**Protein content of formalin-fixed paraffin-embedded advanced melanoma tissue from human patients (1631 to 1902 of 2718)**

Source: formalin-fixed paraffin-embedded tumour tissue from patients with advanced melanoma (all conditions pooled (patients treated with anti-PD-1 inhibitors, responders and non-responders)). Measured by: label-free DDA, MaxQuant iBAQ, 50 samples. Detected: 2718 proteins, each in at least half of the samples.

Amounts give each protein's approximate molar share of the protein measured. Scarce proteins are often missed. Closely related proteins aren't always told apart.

rank	gene	protein	amount (ppm)	found in
1631	PGM1	Phosphoglucomutase-1	18	41/50
1632	ACSL1	Long-chain-fatty-acid--CoA ligase 1	18	43/50
1633	HPRT1	Hypoxanthine-guanine phosphoribosyltransferase	18	38/50
1634	IMPA1	Inositol monophosphatase 1	18	33/50
1635	CPVL	Probable serine carboxypeptidase CPVL	18	48/50
1636	CADPS2	Calcium-dependent secretion activator 2	18	45/50
1637	CYBB	NADPH oxidase 2	18	39/50
1638	KIF5B	Kinesin-1 heavy chain	18	42/50
1639	PLOD1	Procollagen-lysine,2-oxoglutarate 5-dioxygenase 1	18	41/50
1640	IGBP1	Immunoglobulin-binding protein 1	18	38/50
1641	TXNRD1	Thioredoxin reductase 1, cytoplasmic	18	46/50
1642	PRKRA	Interferon-inducible double-stranded RNA-dependent protein kinase activator A	18	36/50
1643	MYG1	MYG1 exonuclease	18	37/50
1644	RBM17	Splicing factor 45	18	40/50
1645	HBG2	Hemoglobin subunit gamma-2	18	28/50
1646	DERPC	Decreased expression in renal and prostate cancer protein	18	40/50
1647	PIP4K2A/PIP4K2B	Phosphatidylinositol 5-phosphate 4-kinase type-2 alpha	18	38/50
1648	VAC14	Protein VAC14 homolog	18	45/50
1649	RNF2	E3 ubiquitin-protein ligase RING2	18	40/50
1650	PPM1G	Protein phosphatase 1G	18	38/50
1651	NSF	Vesicle-fusing ATPase	18	43/50
1652	NCOA5	Nuclear receptor coactivator 5	18	32/50
1653	EIF3L	Eukaryotic translation initiation factor 3 subunit L	18	40/50
1654	ITGAV	Integrin alpha-V	18	49/50
1655	NACA	Nascent polypeptide-associated complex subunit alpha, muscle-specific form	18	47/50
1656	JUP	Junction plakoglobin	18	31/50
1657	STRAP	Serine-threonine kinase receptor-associated protein	18	37/50
1658	COPS4	COP9 signalosome complex subunit 4	17	35/50
1659	QARS1	Glutamine--tRNA ligase	17	44/50
1660	SNTB2	Beta-2-syntrophin	17	44/50
1661	RABL6	Rab-like protein 6	17	40/50
1662	NT5C	5'(3')-deoxyribonucleotidase, cytosolic type	17	31/50
1663	CAPN2	Calpain-2 catalytic subunit	17	35/50
1664	CSK	Tyrosine-protein kinase CSK	17	38/50
1665	SRSF11	Serine/arginine-rich splicing factor 11	17	39/50
1666	SLAIN2	SLAIN motif-containing protein 2	17	38/50
1667	B3GAT3	Galactosylgalactosylxylosylprotein 3-beta-glucuronosyltransferase 3	17	36/50
1668	LMCD1	LIM and cysteine-rich domains protein 1	17	43/50
1669	GMPPA	Mannose-1-phosphate guanylyltransferase regulatory subunit alpha	17	40/50
1670	ATP6V0A1	V-type proton ATPase 116 kDa subunit a 1	17	35/50
1671	TBC1D10B	TBC1 domain family member 10B	17	37/50
1672	GALT	Galactose-1-phosphate uridylyltransferase	17	35/50
1673	CLNS1A	Methylosome subunit pICln	17	28/50
1674	PURB	Transcriptional regulator protein Pur-beta	17	28/50
1675	SART3	Spliceosome associated factor 3, U4/U6 recycling protein	17	41/50
1676	MX1	Interferon-induced GTP-binding protein Mx1	17	36/50
1677	SNX18	Sorting nexin-18	17	46/50
1678	GADD45GIP1	Large ribosomal subunit protein mL64	17	39/50
1679	CHMP6	Charged multivesicular body protein 6	17	26/50
1680	GOLIM4	Golgi integral membrane protein 4	17	38/50
1681	GSTM2/GSTM4	Glutathione S-transferase Mu 2	17	34/50
1682	NUP214	Nuclear pore complex protein Nup214	17	48/50
1683	NUCB2	Nucleobindin-2	17	40/50
1684	FAH	Fumarylacetoacetase	17	31/50
1685	ARGLU1	Arginine and glutamate-rich protein 1	17	28/50
1686	GNA11	Guanine nucleotide-binding protein subunit alpha-11	17	37/50
1687	NUDT5	ADP-sugar pyrophosphatase	16	33/50
1688	HEXA	Beta-hexosaminidase subunit alpha	16	37/50
1689	ATAD3A	ATPase family AAA domain-containing protein 3A	16	42/50
1690	SPTB	Spectrin beta chain, erythrocytic	16	44/50
1691	LAMP2	Lysosome-associated membrane glycoprotein 2	16	32/50
1692	AGRN	Agrin	16	48/50
1693	CORO7	Coronin-7	16	38/50
1694	LSM8	U6 snRNA-associated Sm-like protein LSm8	16	34/50
1695	ISG15	Ubiquitin-like protein ISG15	16	33/50
1696	TXLNA	Alpha-taxilin	16	36/50
1697	STAU1	Double-stranded RNA-binding protein Staufen homolog 1	16	40/50
1698	NUP93	Nuclear pore complex protein Nup93	16	45/50
1699	TUBB4A	Tubulin beta-4A chain	16	31/50
1700	ARHGEF1	Rho guanine nucleotide exchange factor 1	16	45/50
1701	MAP2K4	Dual specificity mitogen-activated protein kinase kinase 4	16	37/50
1702	LAMB1	Laminin subunit beta-1	16	47/50
1703	AAK1	AP2-associated protein kinase 1	16	42/50
1704	ILK	Scaffold protein ILK	16	43/50
1705	ESYT2	Extended synaptotagmin-2	16	42/50
1706	MRPL13	Large ribosomal subunit protein uL13m	16	34/50
1707	RAP2B	Ras-related protein Rap-2b	16	34/50
1708	PLCG1	1-phosphatidylinositol 4,5-bisphosphate phosphodiesterase gamma-1	16	45/50
1709	EML2	Echinoderm microtubule-associated protein-like 2	16	34/50
1710	MGAT1	Alpha-1,3-mannosyl-glycoprotein 2-beta-N-acetylglucosaminyltransferase	16	42/50
1711	ARHGAP17	Rho GTPase-activating protein 17	16	43/50
1712	SEC23IP	SEC23-interacting protein	16	44/50
1713	GLB1	Beta-galactosidase	16	43/50
1714	ZPR1	Zinc finger protein ZPR1	16	42/50
1715	MAP1B	Microtubule-associated protein 1B	15	48/50
1716	HUWE1	E3 ubiquitin-protein ligase HUWE1	15	49/50
1717	Q6ZSR9	Uncharacterized protein FLJ45252	15	35/50
1718	IGSF8	Immunoglobulin superfamily member 8	15	38/50
1719	KRT13	Keratin, type I cytoskeletal 13	15	32/50
1720	FAHD2A	Oxaloacetate tautomerase FAHD2A, mitochondrial	15	37/50
1721	ALDH1B1	Aldehyde dehydrogenase X, mitochondrial	15	32/50
1722	PFKM	ATP-dependent 6-phosphofructokinase, muscle type	15	42/50
1723	BUB3	Mitotic checkpoint protein BUB3	15	27/50
1724	AFG3L2	Mitochondrial inner membrane m-AAA protease component AFG3L2	15	45/50
1725	SON	Protein SON	15	47/50
1726	DYNC1LI2	Cytoplasmic dynein 1 light intermediate chain 2	15	37/50
1727	GTF2F2	General transcription factor IIF subunit 2	15	36/50
1728	WASL	Actin nucleation-promoting factor WASL	15	38/50
1729	SEPHS2	Selenide, water dikinase 2	15	31/50
1730	FAM50A	Protein FAM50A	15	42/50
1731	GPAA1	GPI-anchor transamidase component GPAA1	15	35/50
1732	SHPK	Sedoheptulokinase	15	41/50
1733	HSD17B4	Peroxisomal multifunctional enzyme type 2	15	43/50
1734	PRPF31	U4/U6 small nuclear ribonucleoprotein Prp31	15	36/50
1735	ACO1	Cytoplasmic aconitate hydratase	15	43/50
1736	CRYL1	Lambda-crystallin homolog	15	33/50
1737	MRPS23	Small ribosomal subunit protein mS23	15	34/50
1738	SPR	Sepiapterin reductase	15	33/50
1739	COPB1	Coatomer subunit beta	15	43/50
1740	FLG2	Filaggrin-2	15	38/50
1741	TXNL1	Thioredoxin-like protein 1	15	30/50
1742	SBDS	Ribosome maturation protein SBDS	15	36/50
1743	SPECC1	Cytospin-B	15	45/50
1744	TRAP1	Heat shock protein 75 kDa, mitochondrial	15	36/50
1745	SERPINF2	Alpha-2-antiplasmin	15	35/50
1746	GON7	EKC/KEOPS complex subunit GON7	15	25/50
1747	NIBAN1	Protein Niban 1	15	41/50
1748	CCAR1	Cell division cycle and apoptosis regulator protein 1	15	42/50
1749	SMU1	WD40 repeat-containing protein SMU1	15	41/50
1750	PYCARD	Apoptosis-associated speck-like protein containing a CARD	15	27/50
1751	RO60	RNA-binding protein RO60	15	45/50
1752	APOB	Apolipoprotein B-100	15	47/50
1753	PKP3	Plakophilin-3	15	47/50
1754	ACADVL	Very long-chain specific acyl-CoA dehydrogenase, mitochondrial	15	47/50
1755	CSTF2T	Cleavage stimulation factor subunit 2 tau variant	14	38/50
1756	NDUFA6	NADH dehydrogenase [ubiquinone] 1 alpha subcomplex subunit 6	14	30/50
1757	ISYNA1	Inositol-3-phosphate synthase 1	14	35/50
1758	AASDHPPT	L-aminoadipate-semialdehyde dehydrogenase-phosphopantetheinyl transferase	14	39/50
1759	GCLC	Glutamate--cysteine ligase catalytic subunit	14	43/50
1760	SNX27	Sorting nexin-27	14	42/50
1761	MCM7	DNA replication licensing factor MCM7	14	38/50
1762	SUCLG2	Succinate--CoA ligase [GDP-forming] subunit beta, mitochondrial	14	39/50
1763	MRE11	Double-strand break repair protein MRE11	14	37/50
1764	NCLN	BOS complex subunit NCLN	14	36/50
1765	QTRT1	Queuine tRNA-ribosyltransferase catalytic subunit 1	14	36/50
1766	C1orf198	Uncharacterized protein C1orf198	14	38/50
1767	PSMD5	26S proteasome non-ATPase regulatory subunit 5	14	44/50
1768	PPIL3	Peptidyl-prolyl cis-trans isomerase-like 3	14	32/50
1769	EEA1	Early endosome antigen 1	14	41/50
1770	KANK2	KN motif and ankyrin repeat domain-containing protein 2	14	37/50
1771	NOL3	Nucleolar protein 3	14	31/50
1772	SCRN1	Secernin-1	14	35/50
1773	RTN1	Reticulon-1	14	36/50
1774	ARSA	Arylsulfatase A	14	32/50
1775	FOXK1	Forkhead box protein K1	14	35/50
1776	FLOT2	Flotillin-2	14	34/50
1777	ERLIN1	Erlin-1	14	37/50
1778	SEC24C	Protein transport protein Sec24C	14	47/50
1779	APOH	Beta-2-glycoprotein 1	14	35/50
1780	PPP1R9B	Neurabin-2	14	42/50
1781	IVD	Isovaleryl-CoA dehydrogenase, mitochondrial	14	34/50
1782	UMPS	Uridine 5'-monophosphate synthase	14	42/50
1783	LCP2	Lymphocyte cytosolic protein 2	14	42/50
1784	LAMA4	Laminin subunit alpha-4	14	41/50
1785	FEN1	Flap endonuclease 1	14	29/50
1786	DNAJB2	DnaJ homolog subfamily B member 2	14	33/50
1787	OSGEP	tRNA N6-adenosine threonylcarbamoyltransferase	14	40/50
1788	TOMM34	Mitochondrial import receptor subunit TOM34	14	39/50
1789	AIMP1	Aminoacyl tRNA synthase complex-interacting multifunctional protein 1	14	34/50
1790	COPS2	COP9 signalosome complex subunit 2	14	38/50
1791	PRPS1/PRPS1L1	Ribose-phosphate pyrophosphokinase 1	14	35/50
1792	RANGAP1	Ran GTPase-activating protein 1	14	34/50
1793	RENBP	N-acylglucosamine 2-epimerase	14	37/50
1794	RARS1	Arginine--tRNA ligase, cytoplasmic	14	37/50
1795	ANKS1A	Ankyrin repeat and SAM domain-containing protein 1A	14	41/50
1796	PYGM	Glycogen phosphorylase, muscle form	14	42/50
1797	ACOT9	Acyl-coenzyme A thioesterase 9, mitochondrial	14	41/50
1798	SPAG9	C-Jun-amino-terminal kinase-interacting protein 4	14	43/50
1799	NELFE	Negative elongation factor E	14	37/50
1800	AMDHD2	N-acetylglucosamine-6-phosphate deacetylase	14	41/50
1801	MMP9	Matrix metalloproteinase-9	13	36/50
1802	THYN1	Thymocyte nuclear protein 1	13	42/50
1803	PPP2CA/PPP2CB	Serine/threonine-protein phosphatase 2A catalytic subunit alpha isoform	13	36/50
1804	USP39	Ubiquitin carboxyl-terminal hydrolase 39	13	40/50
1805	ITGA2B	Integrin alpha-IIb	13	35/50
1806	SELENOM	Selenoprotein M	13	29/50
1807	AMPD2	AMP deaminase 2	13	39/50
1808	KTN1	Kinectin	13	40/50
1809	FN3K	Fructosamine-3-kinase	13	31/50
1810	FYTTD1	UAP56-interacting factor	13	32/50
1811	LAMA5	Laminin subunit alpha-5	13	48/50
1812	HIF1AN	Hypoxia-inducible factor 1-alpha inhibitor	13	29/50
1813	OXCT1	Succinyl-CoA:3-ketoacid coenzyme A transferase 1, mitochondrial	13	35/50
1814	PCYT1A/PCYT1B	Choline-phosphate cytidylyltransferase A	13	37/50
1815	RAB1A	Ras-related protein Rab-1A	13	32/50
1816	KRT75	Keratin, type II cytoskeletal 75	13	32/50
1817	PNP	Purine nucleoside phosphorylase	13	32/50
1818	DNAJA2	DnaJ homolog subfamily A member 2	13	41/50
1819	APOM	Apolipoprotein M	13	31/50
1820	VMA12	Vacuolar ATPase assembly protein VMA12	13	29/50
1821	SEC23A	Protein transport protein Sec23A	13	44/50
1822	PAIP1	Polyadenylate-binding protein-interacting protein 1	13	34/50
1823	UCHL3	Ubiquitin carboxyl-terminal hydrolase isozyme L3	13	26/50
1824	ADGRE5	Adhesion G protein-coupled receptor E5	13	37/50
1825	LRRC59	Leucine-rich repeat-containing protein 59	13	30/50
1826	TCEA1	Transcription elongation factor A protein 1	13	28/50
1827	SART1	U4/U6.U5 tri-snRNP-associated protein 1	13	40/50
1828	BOLA1	BolA-like protein 1	13	35/50
1829	AZU1	Azurocidin	13	29/50
1830	RAB8B	Ras-related protein Rab-8B	13	32/50
1831	MBNL2	Muscleblind-like protein 2	13	30/50
1832	ATP2A3	Sarcoplasmic/endoplasmic reticulum calcium ATPase 3	12	39/50
1833	CRTAP	Cartilage-associated protein	12	38/50
1834	DSC1	Desmocollin-1	12	25/50
1835	API5	Apoptosis inhibitor 5	12	35/50
1836	EVPL	Envoplakin	12	40/50
1837	MFGE8	Lactadherin	12	36/50
1838	EIF2B5	Translation initiation factor eIF2B subunit epsilon	12	35/50
1839	SEC16A	Protein transport protein Sec16A	12	45/50
1840	MCM3	DNA replication licensing factor MCM3	12	46/50
1841	IL4I1	L-amino-acid oxidase	12	36/50
1842	VPS35	Vacuolar protein sorting-associated protein 35	12	41/50
1843	CSNK2A2	Casein kinase II subunit alpha'	12	33/50
1844	TUBG2/TUBG1	Tubulin gamma-2 chain	12	43/50
1845	TSN	Translin	12	34/50
1846	CTSL	Procathepsin L	12	32/50
1847	STAM	Signal transducing adapter molecule 1	12	34/50
1848	DSC3	Desmocollin-3	12	28/50
1849	DSTN	Destrin	12	27/50
1850	AGT	Angiotensinogen	12	37/50
1851	HDDC2	5'-deoxynucleotidase HDDC2	12	27/50
1852	MRPS34	Small ribosomal subunit protein mS34	12	33/50
1853	LSM14B	Protein LSM14 homolog B	12	31/50
1854	PTGDS	Prostaglandin-H2 D-isomerase	12	26/50
1855	ABCF1	ATP-binding cassette sub-family F member 1	12	35/50
1856	MPG	DNA-3-methyladenine glycosylase	12	33/50
1857	IARS2	Isoleucine--tRNA ligase, mitochondrial	12	40/50
1858	GLRX3	Glutaredoxin-3	12	37/50
1859	PSMD6	26S proteasome non-ATPase regulatory subunit 6	12	32/50
1860	ACAA1	3-ketoacyl-CoA thiolase, peroxisomal	12	34/50
1861	TOM1L2	TOM1-like protein 2	12	36/50
1862	MYOF	Myoferlin	12	45/50
1863	RPL30	Large ribosomal subunit protein eL30	12	25/50
1864	PRRC1	Protein PRRC1	12	32/50
1865	THOP1	Thimet oligopeptidase	12	42/50
1866	MLF2	Myeloid leukemia factor 2	12	27/50
1867	CC2D1A	Coiled-coil and C2 domain-containing protein 1A	12	42/50
1868	RETREG2	Reticulophagy regulator 2	12	33/50
1869	ACTR1A	Alpha-centractin	12	31/50
1870	AKR1C1/AKR1C3	Aldo-keto reductase family 1 member C1	12	34/50
1871	ETHE1	Persulfide dioxygenase ETHE1, mitochondrial	12	34/50
1872	SMARCC1	SWI/SNF complex subunit SMARCC1	12	39/50
1873	NNMT	Nicotinamide N-methyltransferase	12	33/50
1874	GLTP	Glycolipid transfer protein	12	32/50
1875	CHMP1A	Charged multivesicular body protein 1a	12	28/50
1876	ZNF185	Zinc finger protein 185	12	40/50
1877	AKAP8	A-kinase anchor protein 8	12	35/50
1878	NPTN	Neuroplastin	12	34/50
1879	GIT2	ARF GTPase-activating protein GIT2	12	39/50
1880	HEXIM1	Protein HEXIM1	12	30/50
1881	ATP1B1	Sodium/potassium-transporting ATPase subunit beta-1	12	29/50
1882	STK10	Serine/threonine-protein kinase 10	12	39/50
1883	SORD	Sorbitol dehydrogenase	12	30/50
1884	PAPSS1	Bifunctional 3'-phosphoadenosine 5'-phosphosulfate synthase 1	12	39/50
1885	SEPTIN10	Septin-10	12	39/50
1886	DMTN	Dematin	12	32/50
1887	EIF4G2	Eukaryotic translation initiation factor 4 gamma 2	12	39/50
1888	PTPRJ	Receptor-type tyrosine-protein phosphatase eta	11	42/50
1889	FAM107B	Protein FAM107B	11	27/50
1890	KLC1	Kinesin light chain 1	11	37/50
1891	CSDE1	Cold shock domain-containing protein E1	11	41/50
1892	FLNC	Filamin-C	11	48/50
1893	MPI	Mannose-6-phosphate isomerase	11	26/50
1894	UBA6	Ubiquitin-like modifier-activating enzyme 6	11	45/50
1895	SMS	Spermine synthase	11	30/50
1896	SMC3	Structural maintenance of chromosomes protein 3	11	41/50
1897	DERA	Deoxyribose-phosphate aldolase	11	33/50
1898	SAE1	SUMO-activating enzyme subunit 1	11	31/50
1899	SNTB1	Beta-1-syntrophin	11	44/50
1900	NRGN	Neurogranin	11	25/50
1901	TBL2	Transducin beta-like protein 2	11	34/50
1902	CMAS	N-acylneuraminate cytidylyltransferase	11	35/50